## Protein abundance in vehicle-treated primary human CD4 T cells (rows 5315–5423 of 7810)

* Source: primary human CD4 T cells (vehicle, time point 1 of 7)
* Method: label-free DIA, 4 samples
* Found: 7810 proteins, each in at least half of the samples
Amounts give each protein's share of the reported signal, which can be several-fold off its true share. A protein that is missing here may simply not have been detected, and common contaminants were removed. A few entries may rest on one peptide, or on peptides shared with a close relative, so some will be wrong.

5315. RUS family member 1 (RUSF1) [Q96GQ5] [9.4 ppm]
5316. Peroxisomal ATPase PEX1 (PEX1) [O43933] [9.4 ppm]
5317. Four and a half LIM domains protein 3 (FHL3) [Q13643] [9.4 ppm]
5318. Cilia- and flagella-associated protein 298 (CFAP298) [P57076] [9.4 ppm]
5319. Sterol regulatory element-binding protein 2 (SREBF2) [Q12772] [9.4 ppm]
5320. Tetraspanin-31 (TSPAN31) [Q12999] [9.4 ppm]
5321. Transmembrane protein 128 (TMEM128) [Q5BJH2] [9.4 ppm]
5322. WAS protein family homolog 6 (WASH6P) [Q9NQA3] [9.4 ppm, seen in 3 of 4]
5323. Polyisoprenoid diphosphate/phosphate phosphohydrolase PLPP6 (PLPP6) [Q8IY26] [9.4 ppm]
5324. Immunoglobulin mu Fc receptor (FCMR) [O60667] [9.4 ppm]
5325. Transcription initiation factor TFIID subunit 2 (TAF2) [Q6P1X5] [9.4 ppm]
5326. Gem-associated protein 6 (GEMIN6) [Q8WXD5] [9.4 ppm]
5327. Zinc finger protein 318 (ZNF318) [Q5VUA4] [9.4 ppm]
5328. Protein KHNYN (KHNYN) [O15037] [9.4 ppm]
5329. Histone H3-like centromeric protein A (CENPA) [P49450] [9.4 ppm]
5330. RWD domain-containing protein 2B (RWDD2B) [P57060] [9.3 ppm]
5331. Probable RNA-binding protein 23 (RBM23) [Q86U06] [9.3 ppm]
5332. Protein FAM210A (FAM210A) [Q96ND0] [9.3 ppm]
5333. Glycerophosphodiester phosphodiesterase 1 (GDE1) [Q9NZC3] [9.3 ppm]
5334. Protein C-mannosyl-transferase DPY19L1 (DPY19L1) [Q2PZI1] [9.3 ppm]
5335. BCL2/adenovirus E1B 19 kDa protein-interacting protein 3-like (BNIP3L) [O60238] [9.3 ppm]
5336. Cytochrome c oxidase assembly factor 7 (COA7) [Q96BR5] [9.3 ppm]
5337. Claspin (CLSPN) [Q9HAW4] [9.3 ppm]
5338. Proteasome assembly chaperone 4 (PSMG4) [Q5JS54] [9.3 ppm]
5339. Transcriptional repressor NF-X1 (NFX1) [Q12986] [9.3 ppm]
5340. Syntaxin-18 (STX18) [Q9P2W9] [9.3 ppm]
5341. Uncharacterized protein C3orf38 (C3orf38) [Q5JPI3] [9.3 ppm]
5342. Polycomb group RING finger protein 5 (PCGF5) [Q86SE9] [9.3 ppm]
5343. UPF0489 protein C5orf22 (C5orf22) [Q49AR2] [9.3 ppm]
5344. Putative Polycomb group protein ASXL2 (ASXL2) [Q76L83] [9.3 ppm]
5345. Cyclic AMP-dependent transcription factor ATF-2 (ATF2) [P15336] [9.3 ppm]
5346. E3 ubiquitin-protein ligase TRIM11 (TRIM11) [Q96F44] [9.3 ppm]
5347. Ceramide-1-phosphate transfer protein (CPTP) [Q5TA50] [9.3 ppm]
5348. Kelch-like protein 9 (KLHL9) [Q9P2J3] [9.2 ppm]
5349. E3 ubiquitin-protein ligase AMFR (AMFR) [Q9UKV5] [9.2 ppm]
5350. Induced myeloid leukemia cell differentiation protein Mcl-1 (MCL1) [Q07820] [9.2 ppm]
5351. Protein-L-isoaspartate O-methyltransferase domain-containing protein 2 (PCMTD2) [Q9NV79] [9.2 ppm]
5352. Etoposide-induced protein 2.4 homolog (EI24) [O14681] [9.2 ppm]
5353. MIF4G domain-containing protein (MIF4GD) [A9UHW6] [9.2 ppm]
5354. Protein SSXT (SS18) [Q15532] [9.2 ppm]
5355. Sodium-dependent phosphate transporter 2 (SLC20A2) [Q08357] [9.2 ppm]
5356. Potassium channel subfamily K member 6 (KCNK6) [Q9Y257] [9.2 ppm]
5357. Glioma pathogenesis-related protein 1 (GLIPR1) [P48060] [9.2 ppm]
5358. Centrosomal protein of 63 kDa (CEP63) [Q96MT8] [9.2 ppm]
5359. Arf-GAP with SH3 domain, ANK repeat and PH domain-containing protein 1 (ASAP1) [Q9ULH1] [9.2 ppm]
5360. Protein YIPF3 (YIPF3) [Q9GZM5] [9.2 ppm]
5361. Golgin subfamily A member 4 (GOLGA4) [Q13439] [9.2 ppm]
5362. ATP-binding cassette sub-family D member 2 (ABCD2) [Q9UBJ2] [9.2 ppm]
5363. GTP-binding protein 8 (GTPBP8) [Q8N3Z3] [9.2 ppm]
5364. Dual adapter for phosphotyrosine and 3-phosphotyrosine and 3-phosphoinositide (DAPP1) [Q9UN19] [9.2 ppm]
5365. Deubiquitinase MYSM1 (MYSM1) [Q5VVJ2] [9.2 ppm]
5366. BTB/POZ domain-containing protein KCTD21 (KCTD21) [Q4G0X4] [9.2 ppm]
5367. CLK4-associating serine/arginine rich protein (CLASRP) [Q8N2M8] [9.2 ppm]
5368. Ubiquitin-conjugating enzyme E2 B (UBE2B) [P63146] [9.2 ppm]
5369. Nuclear envelope pore membrane protein POM 121C (POM121C) [A8CG34] [9.2 ppm]
5370. E3 ubiquitin-protein ligase ZNRF2 (ZNRF2) [Q8NHG8] [9.2 ppm]
5371. Protein aurora borealis (BORA) [Q6PGQ7] [9.2 ppm]
5372. Cytochrome c oxidase subunit 3 (MT-CO3) [P00414] [9.2 ppm]
5373. Actin-related protein 8 (ACTR8) [Q9H981] [9.1 ppm]
5374. CUE domain-containing protein 2 (CUEDC2) [Q9H467] [9.1 ppm]
5375. Alpha-mannosidase 2C1 (MAN2C1) [Q9NTJ4] [9.1 ppm]
5376. Histone-lysine N-methyltransferase SETMAR (SETMAR) [Q53H47] [9.1 ppm]
5377. Large ribosomal subunit protein mL52 (MRPL52) [Q86TS9] [9.1 ppm]
5378. Ankyrin repeat domain-containing protein 12 (ANKRD12) [Q6UB98] [9.1 ppm]
5379. NGFI-A-binding protein 2 (NAB2) [Q15742] [9.1 ppm]
5380. Mitochondrial import receptor subunit TOM40B (TOMM40L) [Q969M1] [9.1 ppm]
5381. NACHT, LRR and PYD domains-containing protein 2 (NLRP2) [Q9NX02] [9.1 ppm]
5382. Proton-coupled zinc antiporter SLC30A9, mitochondrial (SLC30A9) [Q6PML9] [9.1 ppm]
5383. Cell division cycle-associated protein 3 (CDCA3) [Q99618] [9.1 ppm]
5384. tRNA-specific adenosine deaminase 2 (ADAT2) [Q7Z6V5] [9.1 ppm]
5385. 15-hydroxyprostaglandin dehydrogenase [NAD(+)] (HPGD) [P15428] [9.1 ppm]
5386. Selenocysteine insertion sequence-binding protein 2-like (SECISBP2L) [Q93073] [9.1 ppm]
5387. Ribonuclease P protein subunit p40 (RPP40) [O75818] [9.1 ppm]
5388. Granzyme K (GZMK) [P49863] [9.1 ppm]
5389. Acyl-CoA-binding domain-containing protein 7 (ACBD7) [Q8N6N7] [9.1 ppm]
5390. Transcription factor Dp-1 (TFDP1) [Q14186] [9.1 ppm]
5391. Cytoskeleton-associated protein 4 (CKAP4) [Q07065] [9.1 ppm]
5392. Interleukin-4 receptor subunit alpha (IL4R) [P24394] [9 ppm]
5393. Adenine DNA glycosylase (MUTYH) [Q9UIF7] [9 ppm]
5394. Tumor necrosis factor receptor superfamily member 14 (TNFRSF14) [Q92956] [9 ppm]
5395. DNA-(apurinic or apyrimidinic site) endonuclease 2 (APEX2) [Q9UBZ4] [9 ppm]
5396. TOM1-like protein 2 (TOM1L2) [Q6ZVM7] [9 ppm]
5397. Solute carrier family 67 member A1 (SLC67A1) [Q96BI1] [9 ppm]
5398. Tetratricopeptide repeat protein 7A (TTC7A) [Q9ULT0] [9 ppm]
5399. Surfeit locus protein 2 (SURF2) [Q15527] [9 ppm]
5400. Cytosolic iron-sulfur assembly component 3 (CIAO3) [Q9H6Q4] [9 ppm]
5401. AN1-type zinc finger protein 6 (ZFAND6) [Q6FIF0] [9 ppm]
5402. Acyl-CoA dehydrogenase family member 10 (ACAD10) [Q6JQN1] [9 ppm]
5403. Eukaryotic translation initiation factor 2-alpha kinase 3 (EIF2AK3) [Q9NZJ5] [9 ppm]
5404. Actin-related protein 6 (ACTR6) [Q9GZN1] [9 ppm]
5405. DnaJ homolog subfamily C member 5 (DNAJC5) [Q9H3Z4] [9 ppm]
5406. Myelodysplastic syndrome 2 translocation-associated protein (MDS2) [Q8NDY4] [9 ppm]
5407. Ufm1-specific protease 2 (UFSP2) [Q9NUQ7] [9 ppm]
5408. ATP-dependent (S)-NAD(P)H-hydrate dehydratase (NAXD) [Q8IW45] [9 ppm]
5409. Large ribosomal subunit protein uL2m (MRPL2) [Q5T653] [8.9 ppm]
5410. Kelch-like protein 36 (KLHL36) [Q8N4N3] [8.9 ppm]
5411. Syndecan-4 (SDC4) [P31431] [8.9 ppm]
5412. SNF-related serine/threonine-protein kinase (SNRK) [Q9NRH2] [8.9 ppm]
5413. VIP36-like protein (LMAN2L) [Q9H0V9] [8.9 ppm]
5414. Cyclin-K (CCNK) [O75909] [8.9 ppm]
5415. Activating molecule in BECN1-regulated autophagy protein 1 (AMBRA1) [Q9C0C7] [8.9 ppm]
5416. Succinate dehydrogenase assembly factor 2, mitochondrial (SDHAF2) [Q9NX18] [8.9 ppm]
5417. Glutamyl-tRNA(Gln) amidotransferase subunit A, mitochondrial (QRSL1) [Q9H0R6] [8.9 ppm]
5418. Ras and Rab interactor 3 (RIN3) [Q8TB24] [8.9 ppm]
5419. RNA/RNP complex-1-interacting phosphatase (DUSP11) [O75319] [8.9 ppm]
5420. Sialin (SLC17A5) [Q9NRA2] [8.9 ppm]
5421. Zinc finger protein 787 (ZNF787) [Q6DD87] [8.9 ppm]
5422. NTF2-related export protein 2 (NXT2) [Q9NPJ8] [8.9 ppm]
5423. BRD4-interacting chromatin-remodeling complex-associated protein-like (BICRAL) [Q6AI39] [8.9 ppm]